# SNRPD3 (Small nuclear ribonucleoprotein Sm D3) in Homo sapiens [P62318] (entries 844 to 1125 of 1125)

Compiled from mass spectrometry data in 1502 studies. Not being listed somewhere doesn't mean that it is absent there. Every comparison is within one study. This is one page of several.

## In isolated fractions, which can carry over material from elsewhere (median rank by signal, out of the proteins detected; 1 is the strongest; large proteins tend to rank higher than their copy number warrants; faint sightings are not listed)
• MDA-MB-231 cells, nucleus — rank 64 of 4600 (1 study)
• U2OS cells, nucleus — rank 46 of 2300 (2 studies, 31 to 60)
• A549 cells, nucleus — rank 37 of 1500 (1 study)
• HEK293 cells, extracellular vesicles — rank 34 of 770 (1 study)
• coronary artery endothelial cells, nucleus — rank 44 of 1200 (1 study)
• HD-MB03 cells, nucleus — rank 69 of 2200 (1 study)
• HAP1 cells, nucleus — rank 78 of 2400 (1 study)
• naive pluripotent stem cells, chromatin — rank 130 of 5600 (1 study)
• BLaER1 cells, chromatin — rank 120 of 4800 (1 study)
• AGS cells, extracellular vesicles — rank 68 of 1400 (1 study)
• U2OS cells, microtubule-enriched residue — rank 98 of 2800 (1 study)
• SU-DHL-5 cells, chromatin — rank 110 of 3400 (1 study)
• SH-SY5Y cells, cell surface — rank 94 of 2300 (1 study)
• MDS-L cells, nucleus — rank 97 of 2400 (1 study)
• KBM-7 cells, chromatin — rank 120 of 3200 (1 study)
• HEK293 cells, Sarkosyl-soluble fraction — rank 120 of 3300 (1 study)
• frontal cortex, sarkosyl-insoluble fraction — rank 100 of 2100 (1 study)
• REH cells, nucleus — rank 87 of 1400 (1 study)
• iPSC-derived cardiac fibroblast matrix, decellularized extracellular matrix — rank 200 of 5700 (1 study)
• AGS cells, extracellular vesicles (Homo sapiens with Helicobacter pylori) — rank 100 of 1600 (1 study)
• BEAS-2B cells, nucleus — rank 160 of 3600 (1 study)
• T-47D cells, extracellular vesicles — rank 75 of 690 (1 study)
• foreskin fibroblasts, cytoplasm — rank 220 of 5900 (1 study)
• engineered vascular tissue, soluble extract — rank 270 of 8100 (1 study)
• activated naive B cells, cytoplasm — rank 81 of 560 (1 study)
• engineered vascular tissue, ECM-enriched extract (guanidine) — rank 300 of 7800 (1 study)
• U2OS cells, chromatin — rank 230 of 4400 (2 studies, 82 to 370)
• Jurkat cells, nucleus — rank 150 of 1900 (1 study)
• neuroblastoma tumoroids, culture medium — rank 120 of 1200 (1 study)
• IMR-90 cells, insoluble fraction — rank 310 of 7300 (1 study)
• HEK293F cells, cytoplasm — rank 270 of 5700 (1 study)
• HEK293 cells, nucleus — rank 130 of 1200 (1 study)
• mammary epithelial cells, ribosomes — rank 110 of 880 (1 study)
• AC16 cells, extracellular vesicles — rank 170 of 2000 (1 study)
• HEK293 cells, nucleoplasm — rank 230 of 3700 (2 studies, 42 to 420)
• Huh7 cells, polysomes (Homo sapiens with Poliovirus) — rank 120 of 990 (1 study)
• Huh7 cells, polysomes — rank 120 of 990 (1 study)
• Huh7 cells, polysomes (Homo sapiens with Dengue virus) — rank 120 of 880 (1 study)
• kidney organoids, cellular fraction — rank 260 of 4100 (1 study)
• Huh7 cells, polysomes (Homo sapiens with Zika virus) — rank 140 of 960 (1 study)
• HL-60 cells, nucleus — rank 160 of 1300 (1 study)
• myeloma plasma cells, cell surface — rank 210 of 2000 (1 study)
• activated naive B cells, organelles — rank 100 of 470 (1 study)
• HEK293F cells, sucrose cushion pellet — rank 220 of 2000 (1 study)
• MCF7 cells, cytosol — rank 140 of 810 (1 study)
• 16HBE14o- cells, microvesicles — rank 310 of 3800 (1 study)
• SW480 cells, culture medium — rank 300 of 3700 (2 studies, 260 to 350)
• HEK293 cells, culture medium — rank 260 of 2500 (1 study)
• MCF7 cells, nucleus — rank 160 of 980 (1 study)
• liver, mitochondria — rank 110 of 480 (1 study)
• HEK293 cells, mitochondria — rank 450 of 7000 (2 studies, 100 to 790)
• kidney organoids, extracellular matrix — rank 320 of 3500 (1 study)
• induced pluripotent stem cells, culture medium — rank 210 of 1600 (1 study)
• RPE1 cells, chromatin — rank 370 of 4600 (1 study)
• fibroblasts, nucleus (Homo sapiens with Murine respirovirus) — rank 440 of 6600 (1 study)
• BEAS-2B cells, cytoplasm — rank 340 of 3800 (1 study)
• fibroblasts, nucleus — rank 470 of 6600 (1 study)
• Jurkat cells, extracellular vesicles — rank 370 of 4100 (2 studies, 240 to 500)
• 16HBE14o- cells, extracellular vesicles — rank 170 of 830 (1 study)
• MM.1S cells, cell surface — rank 320 of 2900 (1 study)
• pancreatic ductal adenocarcinoma cells, secretome — rank 330 of 3100 (1 study)
• Expi293F cells, ribosomes — rank 120 of 410 (1 study)
• HCT116 cells, nucleus — rank 340 of 3100 (4 studies, 110 to 370)
• NCI-H358 tumoroids, extracellular matrix extract — rank 300 of 2500 (1 study)
• T24 cells, extracellular matrix — rank 180 of 880 (1 study)
• breast cancer cell lines, culture medium — rank 240 of 1500 (1 study)
• virions (Zaire ebolavirus with Homo sapiens) — rank 380 of 3300 (1 study)
• spinal microtissues, culture medium — rank 190 of 830 (1 study)
• RS4;11 cells, cell surface — rank 350 of 2600 (1 study)
• HCT116 cells, cytoplasm — rank 400 of 3200 (1 study)
• fetal cortex cerebroids, soluble ECM fraction — rank 380 of 2800 (1 study)
• LoVo cells, culture medium — rank 330 of 2100 (1 study)
• LS1034 cells, culture medium — rank 540 of 5700 (1 study)
• HT-29 cells, culture medium — rank 330 of 2200 (1 study)
• IMR-90 cells, soluble fraction — rank 600 of 7100 (1 study)
• COLO 205 cells, culture medium — rank 340 of 2200 (1 study)
• ASC52telo cells, extracellular vesicles — rank 440 of 3700 (1 study)
• HEK293F cells, microsomes — rank 430 of 3500 (1 study)
• KE-37 cells, centrosomes — rank 410 of 3000 (1 study)
• HaCaT cells, culture medium — rank 270 of 1300 (1 study)
• HEK293F cells, cytosol — rank 400 of 2900 (1 study)
• EBV B lymphoblastoid cells, cell surface — rank 400 of 2700 (1 study)
• apoptotic bodies, extracellular vesicles — rank 370 of 2200 (1 study)
• rhabdomyosarcoma cells, membranes — rank 520 of 4500 (1 study)
• MCF-7 cells, extracellular vesicles — rank 380 of 2400 (2 studies, 300 to 460)
• SH-SY5Y cells, extracellular neuromelanin-like granules — rank 340 of 1900 (1 study)
• AMO-1 cells, cell surface — rank 420 of 2800 (2 studies, 370 to 460)
• HCT116 cells, mitochondria — rank 410 of 2700 (1 study)
• HCT116 cells, culture medium — rank 390 of 2400 (2 studies, 270 to 510)
• endothelial cells, extracellular vesicles — rank 270 of 1100 (1 study)
• HL-60 cells, SMA-resistant membranes — rank 310 of 1400 (1 study)
• fetal cortex cerebroids, cellular CHAPS-soluble fraction — rank 430 of 2700 (1 study)
• Caco-2 cells, culture medium — rank 380 of 2100 (2 studies)
• umbilical vein endothelial cells, mitochondria — rank 450 of 2900 (1 study)
• 1411H cells, culture medium — rank 270 of 990 (1 study)
• HEK293 cells, polysome fractions 9-10 — rank 470 of 2900 (1 study)
• RPMI 8226 cells, cell surface — rank 470 of 2900 (2 studies, 270 to 680)
• 16HBE14o- cells, microvesicles (Homo sapiens with Mycobacteroides abscessus) — rank 590 of 4500 (1 study)
• MDA-MB-231 cells, membranes — rank 590 of 4300 (1 study)
• MEG-01 cells, secretome — rank 440 of 2300 (1 study)
• U2OS cells, SDS-insoluble fraction — rank 290 of 1000 (1 study)
• KG-1a cells, SMA-resistant membranes — rank 480 of 2700 (1 study)
• iPSC-derived cardiomyocytes, culture medium — rank 360 of 1500 (1 study)
• HEK293 cells, cytosol — rank 550 of 3500 (1 study)
• RPE1 cells, DNA-protein cross-links — rank 440 of 2200 (1 study)
• MHCCLM3 cells, extracellular vesicles — rank 380 of 1500 (1 study)
• brain microvascular endothelial cells, extracellular vesicles — rank 460 of 2200 (2 studies, 420 to 500)
• cerebral cortex, microvessels — rank 770 of 6100 (1 study)
• retina, extracellular vesicles — rank 370 of 1300 (1 study)
• fibroblasts, mitochondria — rank 500 of 2300 (1 study)
• colorectal cancer organoids, culture medium — rank 640 of 3700 (1 study)
• A549 cells, late endosomes (Homo sapiens with Influenza A virus) — rank 900 of 7200 (1 study)
• angular gyrus, sarkosyl-insoluble fraction — rank 680 of 4000 (1 study)
• BV-173 cells, cell surface — rank 540 of 2500 (1 study)
• RL95-2 cells, extracellular vesicles — rank 410 of 1400 (1 study)
• JEG-3 cells, extracellular vesicles — rank 440 of 1600 (1 study)
• HEK293T cells, microsomes — rank 880 of 6400 (1 study)
• lung, soluble fraction — rank 530 of 2300 (1 study)
• 3D bone model, culture medium — rank 530 of 2300 (1 study)
• A549 cells, early endosomes (Homo sapiens with Influenza A virus) — rank 970 of 7400 (1 study)
• brain microvascular endothelial cells, culture medium — rank 460 of 1700 (1 study)
• NGP cells, plasma membrane — rank 840 of 5500 (1 study)
• C-33 A cells, cytoplasm — rank 560 of 2300 (1 study)
• HEK293 cells, soluble fraction — rank 770 of 4300 (1 study)
• NCCIT cells, membranes — rank 700 of 3400 (1 study)
• REH cells, cell surface — rank 570 of 2300 (1 study)
• dental pulp stem cells, culture medium — rank 590 of 2300 (1 study)
• substantia nigra, neuromelanin granules — rank 520 of 1800 (1 study)
• Man-13 embryonic stem cells, culture medium — rank 600 of 2300 (1 study)
• pancreatic cancer cell lines, culture medium — rank 820 of 4100 (1 study)
• colorectal cancer cell lines, culture medium — rank 820 of 4100 (1 study)
• COLO 205 cells, extracellular vesicles — rank 590 of 2100 (1 study)
• MDA-MB-468 cells, culture medium — rank 640 of 2400 (1 study)
• MIA PaCa-2 cells, culture medium — rank 670 of 2600 (1 study)
• SUP-B15 cells, cell surface — rank 640 of 2300 (1 study)
• iPSC-derived motor neurons, synaptosomes — rank 770 of 3300 (1 study)
• iPSC-derived astrocytes, extracellular vesicles (Homo sapiens with JC polyomavirus) — rank 810 of 3600 (1 study)
• HEK293T cells, extracellular vesicles — rank 620 of 2100 (2 studies)
• glioblastoma cells, culture medium — rank 660 of 2400 (1 study)
• vascular smooth muscle cells, extracellular vesicles — rank 840 of 3900 (1 study)
• MDA-MB-231 cells, cytosol — rank 890 of 4200 (1 study)
• MRC-5 cells, membranes — rank 730 of 2800 (1 study)
• SEM cells, cell surface — rank 680 of 2400 (1 study)
• HIPEC cells, extracellular vesicles (Homo sapiens with Human betaherpesvirus 5) — rank 660 of 2300 (1 study)
• HCT116 cells, membranes — rank 860 of 3800 (1 study)
• RKO cells, culture medium — rank 660 of 2200 (1 study)
• U2OS cells, mitochondria-enriched membranes — rank 880 of 3900 (1 study)
• L363 cells, cell surface — rank 810 of 3000 (1 study)
• lung cancer cell lines, culture medium — rank 960 of 4100 (1 study)
• Expi293F cells, extracellular vesicles — rank 820 of 2900 (1 study)
• LAPC-4 cells, extracellular vesicles — rank 1200 of 5600 (1 study)
• myoblasts, membranes — rank 860 of 3000 (1 study)
• liver, low-speed pellet — rank 950 of 3600 (1 study)
• cancer-associated fibroblasts, culture medium — rank 1100 of 4100 (1 study)
• neuroblastoma xenograft, plasma membrane — rank 1200 of 4500 (1 study)
• glioblastoma cells, mitochondria-associated membranes — rank 2200 of 7500 (1 study)

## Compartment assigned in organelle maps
• nucleus — U2OS cells, NCI-H1975 cells, NCI-H2009 cells, NCI-H727 cells, MRC-5 cells, liver, HEK293 cells, SGBS adipocytes, SGBS preadipocytes, THP-1 cells, iNeurons, CFBE41o- cells

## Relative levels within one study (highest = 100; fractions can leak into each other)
• embryoid bodies 100, induced pluripotent stem cells 78, foreskin fibroblasts 41
• RS4;11 cells cell surface 100, EBV B lymphoblastoid cells cell surface 74, REH cells cell surface 50, BV-173 cells cell surface 42, down to BEL-1 cells cell surface 23
• PLB-985 cells 100, KG-1a cells 96, OCI-AML5 cells 92, NB4 cells 91, down to SET-2 cells 44
• KYSE-270 cells 100, SU.86.86 cells 71, COR-L24 cells 55, TT cells 34
• medial ganglionic eminence 100, lateral ganglionic eminence 91, striatum 71, cerebral cortex 60, down to cerebellar white matter 30
• fractions of trophectoderm stem cells: whole 100, extracellular vesicles 12
• stromal vascular fraction 100, white adipose tissue 39, adipocytes 33
• HPAC cells 100, AsPC-1 cells 94, Panc 10.05 cells 67, PANC-1 cells 51, down to SW1990 cells 40
• NBL-S cells 100, NLF cells 54, SH-SY5Y cells 48
• astrocytes membranes 100, GIN28 cells membranes 58, GIN8 cells membranes 40, GIN31 cells membranes 31
• PANC-1 and stellate cell co-culture 100, PANC-1 cells 94, pancreatic stellate cells 44
• gastric tumor tissue immune cells 100, gastric tumor tissue 80, gastric tumor stroma 46
• fractions of neural stem cells: nucleus 100, whole 27, cytosol 23
• fractions of HEK293T cells: microsomes 100, whole 85, REEP5-positive ER membrane vesicles 32
• fractions of MDA-MB-231 cells: small extracellular vesicles 100, large extracellular vesicles 98, blebbisomes 45, motile vesicles 27

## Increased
• DZNep vs vehicle, SARS-CoV-2 infected, in human A549-ACE2 cells: 1.6x (n=4)
• HIV-1 and SARS-CoV-2 co-infection vs mock, in primary human brain astrocytes cultured from healthy cortical tissue: 1.4x (n=3)
• ARDS vs healthy control, in sorted CD14++CD16- classical blood monocytes of adults: 3.2x (n=4)
• Alzheimer's disease vs control, in sarkosyl-insoluble protein fraction from postmortem human brain: 7.8x (n=10)
• colorectal adenocarcinoma vs matched benign colonic mucosa, in colorectal adenocarcinoma tissue of colorectal cancer patients vs colonic mucosa of colorectal cancer patients: 1.5x (n=15)
• cortical organoids (IDMA medium) vs undifferentiated iPSCs, in 10-week cortical organoids differentiated from human induced pluripotent stem cells vs human induced pluripotent stem cells (UCLiOO017-A-1 line): 3.3x (n=3)
• cortical organoids (BrainPhys medium) vs undifferentiated iPSCs, in 10-week cortical organoids differentiated from human induced pluripotent stem cells vs human induced pluripotent stem cells (UCLiOO017-A-1 line): 5.3x (n=3)
• Alzheimer's disease vs healthy control, in detergent-insoluble fraction of dorsolateral prefrontal cortex from human post-mortem brain: 2.4x (n=12)
• CSC-enriched spheroids in serum-free 3D culture vs adherent parental cells in serum-containing medium, in human HCT116 colorectal cancer cells: 1.7x (n=3)
• formalin fixation vs fresh-frozen, 120 min heat incubation, in human HEK293 cells: 2.1x (n=4)
• day 11 vs day 7 of culture, in human hematopoietic stem cells cultured ex vivo: 1.7x (n=4)
• ATG12 knockout vs wild type, in day-12 induced neurons derived from human H9 embryonic stem cells: 3.7x (n=3)
• iPSC 201B7 vs parental dermal fibroblasts, in human induced pluripotent stem cells 201B7 vs human dermal fibroblasts HDF1388 in culture: 1.5x (n=3)
• aneurysm tissue without thrombus vs control aorta, in infrarenal abdominal aorta tissue from human adults: 2.7x (n=5)
• lesional psoriasis skin vs healthy control skin, in laser-microdissected inner epidermis (excluding stratum corneum) of human skin biopsies: 1.5x (n=8)
• Crohn's disease vs healthy control, in intestinal biopsies (ileum or colon) from newly diagnosed, treatment-naive patients and healthy controls: 1.6x (n=67)
• JC polyomavirus infection (day 14) vs mock infection, in small extracellular vesicles from the supernatant of human iPSC-derived astrocytes: 2.9x (n=4)
• JC polyomavirus infection (day 21) vs mock infection, in small extracellular vesicles from the supernatant of human iPSC-derived astrocytes: 4.9x (n=4)
• JC polyomavirus infection (day 28) vs mock infection, in small extracellular vesicles from the supernatant of human iPSC-derived astrocytes: 5.4x (n=4)
• day 3 vs day 0 of doxycycline-induced NGN3 differentiation, in human NGN3-inducible iPSC-derived neurons (NGN3m line) differentiated in culture: 1.6x (n=3)
• day 5 vs day 0 of doxycycline-induced NGN3 differentiation, in human NGN3-inducible iPSC-derived neurons (NGN3m line) differentiated in culture: 2x (n=3)
• hepatocellular carcinoma tumor vs adjacent non-tumor tissue, in liver tissue from patients with hepatocellular carcinoma: 1.5x (n=124)
• lymphocyte-rich hepatocellular carcinoma vs adjacent normal tissue, in formalin-fixed paraffin-embedded liver tissue from patients with hepatocellular carcinoma: 1.5x (n=13)
• severe alcohol-related hepatitis vs healthy liver, in RIPA-soluble protein fraction of human liver tissue: 1.8x (n=11)
• fibrotic uninvolved airways vs non-fibrotic control airways, in airway cells laser-microdissected from human lung tissue sections: 1.8x (n=6)
• formalin-fixed paraffin-embedded vs fresh frozen preservation, in WHO grade I meningioma tumour tissue from patients: 4.3x (n=8)
• 100 nM crenolanib vs DMSO control, in extracellular vesicles secreted by human MOLM-14 acute myeloid leukemia cells: 1.3x (n=3)
• acinar cell carcinoma vs normal, in formalin-fixed paraffin-embedded pancreas tissue from people: 3.4x (n=9)
• pancreatoblastoma vs normal, in formalin-fixed paraffin-embedded pancreas tissue from people: 5.4x (n=9)
• pancreatic ductal adenocarcinoma vs normal, in formalin-fixed paraffin-embedded pancreas tissue from people: 1.5x (n=9)
• pancreatoblastoma vs acinar cell carcinoma, in formalin-fixed paraffin-embedded pancreas tissue from people: 1.6x (n=10)
• SHP099 vs DMSO, in conditioned medium of human pancreatic stellate cells: 1.8x (n=3)
• crenolanib vs PDGFB, in conditioned medium of human pancreatic stellate cells: 2x (n=3)
• CDS2 knockout vs control sgRNA, in human SK-MEL-2 melanoma cells: 1.6x (n=4)
• synovial sarcoma vs undifferentiated pleomorphic sarcoma, in formalin-fixed paraffin-embedded soft tissue sarcoma tumours from patients: 1.9x (n=8)
• FB23-2 (8 µM, 24 h) vs DMSO, in patient-derived SU-DIPGXIII diffuse midline glioma cells: 1.6x (n=3)
• oxaliplatin vs untreated, both with scramble siRNA, in human SW620 colorectal cancer cells: 1.6x (n=3)

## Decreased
• dBET6-resistant vs parental, in human A1847 ovarian cancer cells: 1.5x (n=4)
• interferon alpha (500 U/mL, 16 h) vs untreated, in eGFP-expressing cells, in human A549 cells with doxycycline-induced expression of a V5-tagged protein: 2.3x (n=3)
• osteogenic induction for 14 days vs growth medium (day 0), mock control cells, in human ASC/TERT1 adipose-derived mesenchymal stem cells carrying an empty vector: 1.5x (n=3)
• TWS119 (7 µmol/L) vs DMSO, in chronically stimulated human primary CD8+ T cells expanded in culture: 1.8x (n=3)
• 96 h after BCR stimulation vs before stimulation, in primary chronic lymphocytic leukemia B cells from peripheral blood of patients, cultured ex vivo: 1.5x (n=6)
• hydrocortisone (2.75 µM, 48 h) vs vehicle, in human H1944 lung adenocarcinoma cells grown after hormone deprivation: 1.5x (n=3)
• day 12 of HC3X differentiation vs day 0 undifferentiated, in human induced pluripotent stem cells undergoing hepatogenic differentiation: 2.8x (n=4)
• 50 µM mitragynine (24 h) vs DMSO vehicle, in human HT-29 colorectal adenocarcinoma cells: 2.3x (n=5)
• ionizing radiation-induced senescence vs proliferating cells, in human hTERT RPE-1 retinal pigment epithelial cells: 1.9x (n=4)
• replicative senescent vs proliferative, in NP-40-soluble fraction of human IMR90 lung fibroblasts: 1.5x (n=4)
• Ngn2-induced neurons (18 days) vs hiPSCs, in human hiPSC-derived Ngn2-induced neurons vs human hiPSCs: 1.5x (n=2)
• day 40 neurons vs undifferentiated iPSCs, in human iPSC-derived NGN2-induced glial-free excitatory neurons (igNeurons) differentiated from iPSCs: 4.2x (n=3)
• day 7 of neuronal induction vs undifferentiated iPSCs, in human iPSC-derived cells carrying doxycycline-inducible NGN2, cultured feeder-free: 1.6x (n=3)
• day 14 of neuronal induction vs undifferentiated iPSCs, in human iPSC-derived cells carrying doxycycline-inducible NGN2, cultured feeder-free: 1.7x (n=3)
• day 60 vs day 5 of maturation, wild type, in human iPSC-derived cardiomyocytes: 2.1x (n=3)
• day 60 vs day 5 of maturation, cTnC D65A mutant, in human iPSC-derived cardiomyocytes: 1.9x (n=3)
• day 21 of neuronal differentiation vs undifferentiated iPSCs, in human KOLF2.1J iPSCs differentiated into neurons in culture: 1.6x (n=5)
• day 28 of neuronal differentiation vs undifferentiated iPSCs, in human KOLF2.1J iPSCs differentiated into neurons in culture: 2.3x (n=5)
• day 21 of differentiation vs day 0 iPSCs, in human Ff-I01 iPSCs differentiated into hepatocyte-like cells in 2D culture: 1.5x (n=3)
• apical-out suspension culture vs Matrigel culture, both in differentiation medium for 6 days, in human jejunal enteroids derived from adult stem cells: 2.1x (n=4)
• MYLIP knockdown vs non-targeting control, in lysosomes isolated by Lyso-IP from human K562 CRISPRi cells (total lysosomal extract): 1.6x (n=3)
• ATP6V1E1 knockdown vs non-targeting control, in lysosomes isolated by Lyso-IP from human K562 CRISPRi cells (total lysosomal extract): 2x (n=3)
• hepatocellular carcinoma vs intrahepatic cholangiocarcinoma on normal liver, in fresh-frozen tumour tissue from patients with liver or bile duct cancers: 1.6x (n=6)
• CL1-5 cell line vs CL1-0 cell line, in membrane proteins from human lung adenocarcinoma cell lines: 3.7x (n=3)
• M1 macrophages vs monocytes, in monocyte-derived myeloid cells from healthy human blood donors vs monocytes from healthy human blood donors: 2.4x (n=3)
• M2 macrophages vs monocytes, in monocyte-derived myeloid cells from healthy human blood donors vs monocytes from healthy human blood donors: 3.2x (n=3)
• palbociclib (7 days) vs DMSO, in serum-containing medium, in human MDA-MB-231 breast cancer cells: 1.6x (n=2)
• palbociclib (7 days) vs DMSO, serum-free medium for the last 24 h, in human MDA-MB-231 breast cancer cells: 1.3x (n=3)
• radioresistant vs parental (radiosensitive), in human MDA-MB-231 triple-negative breast cancer cells: 1.6x (n=3)
• wheldone (1 µM, 24 h) vs DMSO, in human OV231 ovarian cancer cells: 1.7x (n=3)
• wheldone (1 µM, 24 h) vs DMSO, in human OVCAR3 ovarian cancer cells: 1.5x (n=3)
• 5 uM brequinar (7 days) vs DMSO, in human PaTu-8902 pancreatic cancer cells: 1.4x (n=3)
• palbociclib alone (enlarged) vs palbociclib plus Torin1 for 6 days, in human RPE1 cells arrested in G1 with palbociclib: 1.3x (n=3)
• 500 nM decitabine vs untreated, in human SKOV3-IP1 ovarian cancer cells: 1.9x (n=3)
• Sertoli cell only syndrome vs obstructive azoospermia with normal spermatogenesis, in formalin-fixed paraffin-embedded testis biopsies from men with azoospermia: 2x (n=9)
• DON plus prostratin vs untreated, in human U1 promonocytic cells latently infected with HIV-1: 1.5x (n=3)
• temozolomide for 6 days vs untreated, in human U251 glioblastoma cells under continuous temozolomide treatment: 5.4x (n=5)
• temozolomide for 10 days vs untreated, in human U251 glioblastoma cells under continuous temozolomide treatment: 2.6x (n=5)
• TBXT-inhibiting DARPin D4 vs control DARPin E3_5, both with IGFBP3 knockout, in human UM-Chor1 chordoma cells expressing Cas9: 1.7x (n=3)
• reconditioning with whole blood vs decellularized, in tissue-engineered human veins: 1.4x (n=15)
• osteoblastic vs osteolytic prostate cancer bone metastasis, in decalcified lumbar vertebral cancellous bone from human cadavers: 1.6x (n=14)

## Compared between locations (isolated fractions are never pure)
• primary adipocytes vs stromal vascular fraction, in Homo sapiens: 3.1x lower (n=7)
• density fraction 8 vs fraction 1, in extracellular vesicles isolated by density gradient from postmortem brain tissue of individuals with Alzheimer's disease: 3x higher (n=5)
• immune-enriched vs tumor-enriched cellular neighborhood, in archival FFPE triple-negative breast cancer tissue, laser-microdissected cellular neighborhoods: 1.5x lower (n=4)
• nucleus vs cytosol, resting cells, in Homo sapiens CD4+ T cells: 3.8x higher (n=3)
• isolated cerebral vessels vs bulk cortical tissue, in cortical brain tissue of healthy adult humans: 6.2x higher (n=4)
• nucleus vs cytoplasm in mock-infected cells, in Homo sapiens cultured cells: 18x higher (n=4)
• embryonic stem cells vs foreskin fibroblasts, in Homo sapiens: 1.5x higher (n=3)
• fibroblastic foci vs IPF alveoli, in laser-capture microdissected formalin-fixed lung tissue from humans: 2.1x lower (n=12)
• fibroblasts vs iPSCs, in Homo sapiens: 1.9x lower (n=3)
• foreskin fibroblasts vs HS980 embryonic stem cells, in Homo sapiens: 1.3x lower (n=3)
• nuclear vs cytoplasmic fraction, mock-infected, in Homo sapiens foreskin fibroblasts: 12x higher (n=3)
• nuclear fraction vs cytoplasmic fraction, in Homo sapiens HEK293F cells: 12x higher (n=4)
• microsomes vs cell lysate, in human HEK293T cells expressing cleavable epitope-tagged SEC61b: 1.5x higher (n=3)
• HUVECs vs iPSCs, in Homo sapiens: 1.9x lower (n=3)
• neurites vs somata, wild-type ZNF804A, in Homo sapiens iPSC-derived cortical neurons: 2.1x lower (n=5)
• 100,000 g pellet vs 10,000 g pellet, in extracellular vesicles from conditioned medium of human Jurkat cells: 1.8x lower (n=3)
• CD44-negative GLAST-negative oligodendrocyte-like cells vs CD44-positive GLAST-positive astrocyte-like cells, in sorted cells of the IDH1-mutant astrocytoma-derived line LGG275 after growth factor withdrawal: 1.6x higher (n=3)
• low-density vs normal-density neutrophils, both from G-CSF-treated donors, in Homo sapiens: 1.8x higher (n=6)
• MoVes vs small EVs, in extracellular vesicles from human MDA-MB-231 breast cancer cells: 3.4x lower (n=3)
• nucleus vs whole cell input, in human neural stem cells: 3.5x higher (n=4)
• nucleus vs cytosol, in human neural stem cells: 4.2x higher (n=4)
• stroma vs tumor epithelium, in Homo sapiens: 1.6x lower (n=15)
• RKO cells vs iPSCs, in Homo sapiens: 1.3x lower (n=3)
• skull vs pelvis, in Homo sapiens: 1.5x lower (n=15)
• spinal cord vs cerebral cortex, in formalin-fixed paraffin-embedded mid-gestation human fetal brain tissue (14-16 gestational weeks): 1.7x lower (n=6)
• small extracellular vesicles vs cell lysate, in human SW480 colorectal cancer cells: 31x lower (n=3)
• large extracellular vesicles vs cell lysate, in human SW480 colorectal cancer cells: 13x lower (n=3)
• small membrane-bound remnants vs cell lysate, in human SW480 colorectal cancer cells: 3.6x lower (n=3)
• large extracellular vesicles vs cell lysate, in human SW620 colorectal cancer cells: 30x lower (n=3)
• small membrane-bound remnants vs cell lysate, in human SW620 colorectal cancer cells: 5.8x lower (n=3)
• extracellular vesicles vs whole cell lysate, in Homo sapiens trophectoderm stem cells: 7.9x lower (n=6)
• whole adipose tissue vs stromal vascular fraction, in Homo sapiens: 2.4x lower (n=7)